== Danio rerio Supervillin d (svild) ==

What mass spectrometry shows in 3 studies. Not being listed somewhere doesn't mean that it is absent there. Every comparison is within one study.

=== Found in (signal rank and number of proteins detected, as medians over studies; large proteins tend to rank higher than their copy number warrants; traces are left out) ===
PAC2 cells [#2400 of 6400 (1 study)]
larval trunk [#2300 of 5700 (1 study)]
liver [#3000 of 5200 (1 study)]

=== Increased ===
day 14 (stationary phase) vs day 8 (exponential phase) [zebrafish PAC2 embryonic cell line cultured cells]: 1.6x (n=4)
day 28 (late stationary phase) vs day 4 (early exponential phase) [zebrafish PAC2 embryonic cell line cultured cells]: 3.8x (n=3)
day 18 (early stationary phase) vs day 7 (mid-exponential phase) [zebrafish PAC2 embryonic cell line cultured cells]: 2.5x (n=3)